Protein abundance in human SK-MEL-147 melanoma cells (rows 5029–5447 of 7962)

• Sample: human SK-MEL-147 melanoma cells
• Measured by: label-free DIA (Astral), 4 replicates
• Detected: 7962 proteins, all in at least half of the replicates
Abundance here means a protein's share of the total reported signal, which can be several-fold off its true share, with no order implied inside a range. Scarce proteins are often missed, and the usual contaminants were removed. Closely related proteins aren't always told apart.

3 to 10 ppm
Symbol	Name
AASS	Alpha-aminoadipic semialdehyde synthase, mitochondrial
ABCB1	ATP-dependent translocase ABCB1
ABCB10	ATP-binding cassette sub-family B member 10, mitochondrial
ABCD4	Lysosomal cobalamin transporter ABCD4
ABRAXAS1	BRCA1-A complex subunit Abraxas 1
ACBD6	Acyl-CoA-binding domain-containing protein 6
ACOT8	Acyl-coenzyme A thioesterase 8
ACSF2	Medium-chain acyl-CoA ligase ACSF2, mitochondrial
ADAR	Double-stranded RNA-specific adenosine deaminase
AGAP3	Arf-GAP with GTPase, ANK repeat and PH domain-containing protein 3
AGTRAP	Type-1 angiotensin II receptor-associated protein
AJUBA	LIM domain-containing protein ajuba
AKAP11	A-kinase anchor protein 11
ALKBH2	DNA oxidative demethylase ALKBH2
ANK3	Ankyrin-3
ANKRD12	Ankyrin repeat domain-containing protein 12
ANKRD40	Ankyrin repeat domain-containing protein 40
ANKRD54	Ankyrin repeat domain-containing protein 54
AP3M2	AP-3 complex subunit mu-2
AP4E1	AP-4 complex subunit epsilon-1
ARFGEF3	Brefeldin A-inhibited guanine nucleotide-exchange protein 3
ARFRP1	ADP-ribosylation factor-related protein 1
ARL14EP	ARL14 effector protein
ARL6	ADP-ribosylation factor-like protein 6
ARSF/ARSL/ARSD/…	Arylsulfatase F
ASDURF	ASNSD1 upstream open reading frame protein
ATAD3B	ATPase family AAA domain-containing protein 3B
ATF1	Cyclic AMP-dependent transcription factor ATF-1
ATG2B	Autophagy-related protein 2 homolog B
ATG4C	Cysteine protease ATG4C
ATP6V0A2	V-type proton ATPase 116 kDa subunit a 2
BABAM1	BRISC and BRCA1-A complex member 1
BACH1	Transcription regulator protein BACH1
BAG1	BAG family molecular chaperone regulator 1
BCOR	BCL-6 corepressor
BCR	Breakpoint cluster region protein
BDH1	D-beta-hydroxybutyrate dehydrogenase, mitochondrial
BECN1	Beclin-1
BLOC1S6	Biogenesis of lysosome-related organelles complex 1 subunit 6
BMP2K	BMP-2-inducible protein kinase
BPHL	Serine hydrolase BPHL
BRD1	Bromodomain-containing protein 1
BRD7	Bromodomain-containing protein 7
C2CD2L	Phospholipid transfer protein C2CD2L
C6orf47	Uncharacterized protein C6orf47
CA13	Carbonic anhydrase 13
CAPN5	Calpain-5
CARD19	Caspase recruitment domain-containing protein 19
CCNT2	Cyclin-T2
CDC37L1	Hsp90 co-chaperone Cdc37-like 1
CDK13	Cyclin-dependent kinase 13
CDK17	Cyclin-dependent kinase 17
CDK8	Cyclin-dependent kinase 8
CDS2	Phosphatidate cytidylyltransferase 2
CENPA	Histone H3-like centromeric protein A
CENPC	Centromere protein C
CENPU	Centromere protein U
CEP41	Centrosomal protein of 41 kDa
CEP44	Centrosomal protein of 44 kDa
CEP97	Centrosomal protein of 97 kDa
CERS6	Ceramide synthase 6
CHEK2	Serine/threonine-protein kinase Chk2
CLDND1	Claudin domain-containing protein 1
CLN5	Bis(monoacylglycero)phosphate synthase CLN5
CMTR2	Cap-specific mRNA (nucleoside-2'-O-)-methyltransferase 2
CNNM3	Metal transporter CNNM3
CNTNAP1	Contactin-associated protein 1
COL12A1	Collagen alpha-1(XII) chain
COL5A1	Collagen alpha-1(V) chain
COMMD5	COMM domain-containing protein 5
COQ5	2-methoxy-6-polyprenyl-1,4-benzoquinol methylase, mitochondrial
COQ8B	Atypical kinase COQ8B, mitochondrial
CPA4	Carboxypeptidase A4
CPNE8	Copine-8
CRAT	Carnitine O-acetyltransferase
CRTC2	CREB-regulated transcription coactivator 2
CT55	Cancer/testis antigen 55
CTH	Cystathionine gamma-lyase
CTSL	Procathepsin L
CUL7	Cullin-7
CWC25	Pre-mRNA-splicing factor CWC25 homolog
CWF19L2	CWF19-like protein 2
CXADR	Coxsackievirus and adenovirus receptor
CXXC1	CXXC-type zinc finger protein 1
DCAF15	DDB1- and CUL4-associated factor 15
DDX11/DDX11L8	ATP-dependent DNA helicase DDX11
DERL2	Derlin-2
DESI1	Desumoylating isopeptidase 1
DFFB	DNA fragmentation factor subunit beta
DHRS11	Dehydrogenase/reductase SDR family member 11
DIAPH3	Protein diaphanous homolog 3
DIS3L	DIS3-like exonuclease 1
DPYSL4	Dihydropyrimidinase-related protein 4
DTWD2	tRNA-uridine aminocarboxypropyltransferase 2
DUSP11	RNA/RNP complex-1-interacting phosphatase
DVL2	Segment polarity protein dishevelled homolog DVL-2
E2F3	Transcription factor E2F3
EAF1	ELL-associated factor 1
EMB	Embigin
ENDOD1	Endonuclease domain-containing 1 protein
EPHX4	Epoxide hydrolase 4
ERCC6	DNA excision repair protein ERCC-6
ETFDH	Electron transfer flavoprotein-ubiquinone oxidoreductase, mitochondrial
EXOG	Nuclease EXOG, mitochondrial
FAM241A	Uncharacterized protein FAM241A
FBXL12	F-box/LRR-repeat protein 12
FBXL3	F-box/LRR-repeat protein 3
FBXO30	F-box only protein 30
FEM1B	Protein fem-1 homolog B
FEM1C	Protein fem-1 homolog C
FMNL2	Formin-like protein 2
FOCAD	Focadhesin
FOXP4	Forkhead box protein P4
FSAF1	40S small subunit processome assembly factor 1
GALM	Galactose mutarotase
GAN	Gigaxonin
GARIN5B	Golgi-associated RAB2 interactor protein 5B
GARS1	Glycine--tRNA ligase
GAS7	Growth arrest-specific protein 7
GCA	Grancalcin
GDAP2	Ganglioside-induced differentiation-associated protein 2
GEMIN8	Gem-associated protein 8
GFER	FAD-linked sulfhydryl oxidase ALR
GGPS1	Geranylgeranyl pyrophosphate synthase
GLA	Alpha-galactosidase A
GLUL	Glutamine synthetase
GMEB1	Glucocorticoid modulatory element-binding protein 1
GMFG	Glia maturation factor gamma
GOLGA1	Golgin subfamily A member 1
GPAT4	Glycerol-3-phosphate acyltransferase 4
GSTT1	Glutathione S-transferase theta-1
GXYLT1	Glucoside xylosyltransferase 1
GZF1	GDNF-inducible zinc finger protein 1
HACL1	2-hydroxyacyl-CoA lyase 1
HDHD3	Haloacid dehalogenase-like hydrolase domain-containing protein 3
HEATR6	HEAT repeat-containing protein 6
HECTD3	E3 ubiquitin-protein ligase HECTD3
HEMK2	Methyltransferase HEMK2
HMG20B	SWI/SNF-related matrix-associated actin-dependent regulator of chromatin subfamily E member 1-related
HPS5	BLOC-2 complex member HPS5
HSPA12A	Heat shock 70 kDa protein 12A
HTRA2	Serine protease HTRA2, mitochondrial
IBA57	Iron-sulfur cluster assembly factor IBA57, mitochondrial
ICAM1	Intercellular adhesion molecule 1
INO80	Chromatin-remodeling ATPase INO80
INPP1	Inositol polyphosphate 1-phosphatase
INPP5F	Phosphatidylinositide phosphatase SAC2
INTS10	Integrator complex subunit 10
INTS14	Integrator complex subunit 14
INTS2	Integrator complex subunit 2
INTS4	Integrator complex subunit 4
INTS7	Integrator complex subunit 7
IP6K1	Inositol hexakisphosphate kinase 1
IRF2BPL	Probable E3 ubiquitin-protein ligase IRF2BPL
ISCA1	Iron-sulfur cluster assembly 1 homolog, mitochondrial
ISCA2	Iron-sulfur cluster assembly 2 homolog, mitochondrial
ISG20	Interferon-stimulated gene 20 kDa protein
ISOC2	Isochorismatase domain-containing protein 2
ITPK1	Inositol-tetrakisphosphate 1-kinase
JAK1	Tyrosine-protein kinase JAK1
JMJD1C	Probable JmjC domain-containing histone demethylation protein 2C
KAT5	Histone acetyltransferase KAT5
KAT6A	Histone acetyltransferase KAT6A
KCTD5	BTB/POZ domain-containing protein KCTD5
KDM4A	Lysine-specific demethylase 4A
KHK	Ketohexokinase
KHNYN	Protein KHNYN
KIF1B	Kinesin-like protein KIF1B
KIF1C	Kinesin-like protein KIF1C
KIF3B	Kinesin-like protein KIF3B
KIRREL1	Kin of IRRE-like protein 1
KLC4	Kinesin light chain 4
KLHL11	Kelch-like protein 11
KMT2A	Histone-lysine N-methyltransferase 2A
KMT2B	Histone-lysine N-methyltransferase 2B
KNL1	Outer kinetochore KNL1 complex subunit KNL1
LEF1	Lymphoid enhancer-binding factor 1
LEPROTL1	Leptin receptor overlapping transcript-like 1
LIMCH1	LIM and calponin homology domains-containing protein 1
LOX	Protein-lysine 6-oxidase
LPCAT3	Lysophospholipid acyltransferase 5
LYN	Tyrosine-protein kinase Lyn
LZTS2	Leucine zipper putative tumor suppressor 2
MAGEA3	Melanoma-associated antigen 3
MALSU1	Mitochondrial assembly of ribosomal large subunit protein 1
MAN1A2	Mannosyl-oligosaccharide 1,2-alpha-mannosidase IB
MANBAL	Protein MANBAL
MARCHF7	E3 ubiquitin-protein ligase MARCHF7
MAU2	MAU2 chromatid cohesion factor homolog
MBIP	MAP3K12-binding inhibitory protein 1
MBLAC2	Acyl-coenzyme A thioesterase MBLAC2
MCAT	Malonyl-CoA-acyl carrier protein transacylase, mitochondrial
MCM10	Protein MCM10 homolog
MCRS1	Microspherule protein 1
MCUB	Calcium uniporter regulatory subunit MCUb, mitochondrial
MED25	Mediator of RNA polymerase II transcription subunit 25
MED30	Mediator of RNA polymerase II transcription subunit 30
METTL15	12S rRNA N(4)-cytidine methyltransferase METTL15
METTL17	Ribosome assembly protein METTL17, mitochondrial
MEX3D	RNA-binding protein MEX3D
MICB	MHC class I polypeptide-related sequence B
MIOS	GATOR2 complex protein MIOS
MITD1	MIT domain-containing protein 1
MMADHC	Cobalamin trafficking protein CblD
MME	Neprilysin
MOB3A	MOB kinase activator 3A
MPDZ	Multiple PDZ domain protein
MPZL1	Myelin protein zero-like protein 1
MSH3	DNA mismatch repair protein Msh3
MTA3	Metastasis-associated protein MTA3
MTF2	Metal-response element-binding transcription factor 2
MTFP1	Mitochondrial fission process protein 1
MTFR1L	Mitochondrial fission regulator 1-like
MYEF2	Myelin expression factor 2
NAA16	N-alpha-acetyltransferase 16, NatA auxiliary subunit
NAA38	N-alpha-acetyltransferase 38, NatC auxiliary subunit
NAT1	Arylamine N-acetyltransferase 1
NAV1	Neuron navigator 1
NDUFA11	NADH dehydrogenase [ubiquinone] 1 alpha subcomplex subunit 11
NFASC	Neurofascin
NFAT5	Nuclear factor of activated T-cells 5
NKIRAS1	NF-kappa-B inhibitor-interacting Ras-like protein 1
NME6	Nucleoside diphosphate kinase 6
NMT2	Glycylpeptide N-tetradecanoyltransferase 2
NOS1AP	Carboxyl-terminal PDZ ligand of neuronal nitric oxide synthase protein
NOTCH1	Neurogenic locus notch homolog protein 1
NRBF2	Nuclear receptor-binding factor 2
NRDE2	Nuclear exosome regulator NRDE2
NT5C3B	7-methylguanosine phosphate-specific 5'-nucleotidase
NUDT2	Bis(5'-nucleosyl)-tetraphosphatase [asymmetrical]
NUP42	Nucleoporin NUP42
OAS3	2'-5'-oligoadenylate synthase 3
OC90	Otoconin-90
OCRL	Inositol polyphosphate 5-phosphatase OCRL
ODR4	Protein odr-4 homolog
ORC1	Origin recognition complex subunit 1
OSBPL1A	Oxysterol-binding protein-related protein 1
OSBPL2	Oxysterol-binding protein-related protein 2
OSGEPL1	tRNA N6-adenosine threonylcarbamoyltransferase, mitochondrial
OXSM	3-oxoacyl-[acyl-carrier-protein] synthase, mitochondrial
PANK3	Pantothenate kinase 3
PARP12	Protein mono-ADP-ribosyltransferase PARP12
PCGF6	Polycomb group RING finger protein 6
PDCD7	Programmed cell death protein 7
PDPK1/PDPK2P	3-phosphoinositide-dependent protein kinase 1
PDZD8	PDZ domain-containing protein 8
PEX26	Peroxisome assembly protein 26
PEX5	Peroxisomal targeting signal 1 receptor
PHC3	Polyhomeotic-like protein 3
PHF10	PHD finger protein 10
PHF3	PHD finger protein 3
PI4KA	Phosphatidylinositol 4-kinase alpha
PIAS1	E3 SUMO-protein ligase PIAS1
PIBF1	Progesterone-induced-blocking factor 1
PIK3CB	Phosphatidylinositol 4,5-bisphosphate 3-kinase catalytic subunit beta isoform
PIP4P2	Type 2 phosphatidylinositol 4,5-bisphosphate 4-phosphatase
PJA2	E3 ubiquitin-protein ligase Praja-2
PLA2G15	Lysosomal phospholipase A and acyltransferase
PLEKHG4	Puratrophin-1
PMS1	PMS1 protein homolog 1
POFUT2	GDP-fucose protein O-fucosyltransferase 2
POLR1H	DNA-directed RNA polymerase I subunit RPA12
POMK	Protein O-mannose kinase
POMP	Proteasome maturation protein
PPIP5K2	Inositol hexakisphosphate and diphosphoinositol-pentakisphosphate kinase 2
PPP2R2C	Serine/threonine-protein phosphatase 2A 55 kDa regulatory subunit B gamma isoform
PPP3CB	Serine/threonine-protein phosphatase 2B catalytic subunit beta isoform
PPP3CC	Serine/threonine-protein phosphatase 2B catalytic subunit gamma isoform
PPP6R2	Serine/threonine-protein phosphatase 6 regulatory subunit 2
PRKAB2	5'-AMP-activated protein kinase subunit beta-2
PRKAG2	5'-AMP-activated protein kinase subunit gamma-2
PRKD1	Serine/threonine-protein kinase D1
PROSER2	Proline and serine-rich protein 2
PRR12	Proline-rich protein 12
PSTPIP2	Proline-serine-threonine phosphatase-interacting protein 2
PTGR2	Prostaglandin reductase 2
PTP4A1	Protein tyrosine phosphatase type IVA 1
PTPN9	Tyrosine-protein phosphatase non-receptor type 9
PTS	6-pyruvoyl tetrahydrobiopterin synthase
PWWP2A	PWWP domain-containing protein 2A
PXDN	Peroxidasin homolog
PXK	PX domain-containing protein kinase-like protein
PYROXD1	Pyridine nucleotide-disulfide oxidoreductase domain-containing protein 1
RAB11FIP1	Rab11 family-interacting protein 1
RAB38	Ras-related protein Rab-38
RAB43	Ras-related protein Rab-43
RAB5IF	GEL complex subunit OPTI
RBPMS	RNA-binding protein with multiple splicing
RBSN	Rabenosyn-5
REEP6	Receptor expression-enhancing protein 6
REPIN1	DNA-binding protein REPIN1
RETREG3	Reticulophagy regulator 3
RGS19	Regulator of G-protein signaling 19
RNASEH1	Ribonuclease H1
RNPC3	RNA-binding region-containing protein 3
RPTOR	Regulatory-associated protein of mTOR
RRM2B	Ribonucleoside-diphosphate reductase subunit M2 B
RSRC1	Serine/Arginine-related protein 53
RSRC2	Arginine/serine-rich coiled-coil protein 2
RUFY2	RUN and FYVE domain-containing protein 2
RUNX2	Runt-related transcription factor 2
SAMD9	Sterile alpha motif domain-containing protein 9
SBF1	Myotubularin-related protein 5
SDC4	Syndecan-4
SDF4	45 kDa calcium-binding protein
SEC11C	Signal peptidase complex catalytic subunit SEC11C
SERINC3	Serine incorporator 3
SERPINE2	Glia-derived nexin
SETDB1	Histone-lysine N-methyltransferase SETDB1
SETMAR	Histone-lysine N-methyltransferase SETMAR
SFRP1	Secreted frizzled-related protein 1
SFT2D3	Vesicle transport protein SFT2C
SGSH	N-sulphoglucosamine sulphohydrolase
SH3BP1/BARGIN	SH3 domain-binding protein 1
SH3PXD2A	SH3 and PX domain-containing protein 2A
SHKBP1	SH3KBP1-binding protein 1
SIN3B	Paired amphipathic helix protein Sin3b
SLC23A2	Solute carrier family 23 member 2
SLC27A5	Long-chain fatty acid transport protein 5
SLC30A1	Proton-coupled zinc antiporter SLC30A1
SLC4A2	Anion exchange protein 2
SLC5A6	Sodium-dependent multivitamin transporter
SLC7A11	Cystine/glutamate transporter
SMARCA1	SWI/SNF-related matrix-associated actin-dependent regulator of chromatin subfamily A member 1
SMARCAL1	SWI/SNF-related matrix-associated actin-dependent regulator of chromatin subfamily A-like protein 1
SMCHD1	Structural maintenance of chromosomes flexible hinge domain-containing protein 1
SMG5	Nonsense-mediated mRNA decay factor SMG5
SMG6	Telomerase-binding protein EST1A
SMG9	Nonsense-mediated mRNA decay factor SMG9
SMURF2	E3 ubiquitin-protein ligase SMURF2
SNAPC1	snRNA-activating protein complex subunit 1
SNAPIN	SNARE-associated protein Snapin
SNX15	Sorting nexin-15
SNX4	Sorting nexin-4
SPATA20	Spermatogenesis-associated protein 20
SSH3	Protein phosphatase Slingshot homolog 3
STK25	Serine/threonine-protein kinase 25
STX2	Syntaxin-2
SUOX	Sulfite oxidase, mitochondrial
SYDE1	Rho GTPase-activating protein SYDE1
SYTL2	Synaptotagmin-like protein 2
TAF2	Transcription initiation factor TFIID subunit 2
TAGLN3	Transgelin-3
TAOK3	Serine/threonine-protein kinase TAO3
TBC1D17	TBC1 domain family member 17
TBC1D22A	TBC1 domain family member 22A
TBC1D24	TBC1 domain family member 24
TDRD3	Tudor domain-containing protein 3
TEAD1	Transcriptional enhancer factor TEF-1
TGS1	Trimethylguanosine synthase
TICRR	Treslin
TIMM10	Mitochondrial import inner membrane translocase subunit Tim10
TIMM23	Mitochondrial import inner membrane translocase subunit Tim23
TLE1	Transducin-like enhancer protein 1
TLK1	Serine/threonine-protein kinase tousled-like 1
TLK2	Serine/threonine-protein kinase tousled-like 2
TMCO6	Transmembrane and coiled-coil domain-containing protein 6
TMEM106B	Transmembrane protein 106B
TMEM115	Transmembrane protein 115
TMEM165	Putative divalent cation/proton antiporter TMEM165
TMEM192	Transmembrane protein 192
TMEM245	Transmembrane protein 245
TMEM47	Transmembrane protein 47
TMLHE	Trimethyllysine dioxygenase, mitochondrial
TNFAIP8	Tumor necrosis factor alpha-induced protein 8
TNKS	Poly [ADP-ribose] polymerase tankyrase-1
TOM1L1	TOM1-like protein 1
TP53BP2	Apoptosis-stimulating of p53 protein 2
TPRG1L	Tumor protein p63-regulated gene 1-like protein
TRAPPC2/TRAPPC2B	Trafficking protein particle complex subunit 2
TRIM11	E3 ubiquitin-protein ligase TRIM11
TRIM2	Tripartite motif-containing protein 2
TRMT10A	tRNA methyltransferase 10 homolog A
TRMT13	tRNA:m(4)X modification enzyme TRM13 homolog
TRPS1	Zinc finger transcription factor Trps1
TRPT1	tRNA 2'-phosphotransferase 1
TSC2	Tuberin
TSR3	18S rRNA aminocarboxypropyltransferase
TTC19	Tetratricopeptide repeat protein 19, mitochondrial
TTC33	Tetratricopeptide repeat protein 33
TTN	Titin
TWSG1	Twisted gastrulation protein homolog 1
UBR3	E3 ubiquitin-protein ligase UBR3
UGGT2	UDP-glucose:glycoprotein glucosyltransferase 2
UNC119B	Protein unc-119 homolog B
UPP1	Uridine phosphorylase 1
URGCP	Up-regulator of cell proliferation
USP48	Ubiquitin carboxyl-terminal hydrolase 48
VAMP2	Vesicle-associated membrane protein 2
VEZF1	Vascular endothelial zinc finger 1
VPS13A	Intermembrane lipid transfer protein VPS13A
VRK2	Serine/threonine-protein kinase VRK2
VTI1A	Vesicle transport through interaction with t-SNAREs homolog 1A
WASF3	Actin-binding protein WASF3
WDR13	WD repeat-containing protein 13
WDR35	WD repeat-containing protein 35
WDR45	WD repeat domain phosphoinositide-interacting protein 4
WDR54	WD repeat-containing protein 54
WDR91	WD repeat-containing protein 91
WIPI2	WD repeat domain phosphoinositide-interacting protein 2
WRAP53	Telomerase Cajal body protein 1
WRN	Bifunctional 3'-5' exonuclease/ATP-dependent helicase WRN
XPNPEP3	Xaa-Pro aminopeptidase 3
ZBTB21	Zinc finger and BTB domain-containing protein 21
ZBTB38	Zinc finger and BTB domain-containing protein 38
ZC3H8	Zinc finger CCCH domain-containing protein 8
ZDHHC5	Palmitoyltransferase ZDHHC5
ZEB2	Zinc finger E-box-binding homeobox 2
ZMYM2	Zinc finger MYM-type protein 2
ZMYM4	Zinc finger MYM-type protein 4
ZNF131	Zinc finger protein 131
ZNF143	Zinc finger protein 143
ZNF462	Zinc finger protein 462
ZNF592	Zinc finger protein 592
ZNF609	Zinc finger protein 609
ZNF740	Zinc finger protein 740
ZNF8	Zinc finger protein 8
ZNG1A/ZNG1B	Zinc-regulated GTPase metalloprotein activator 1A
ZYG11B	Protein zyg-11 homolog B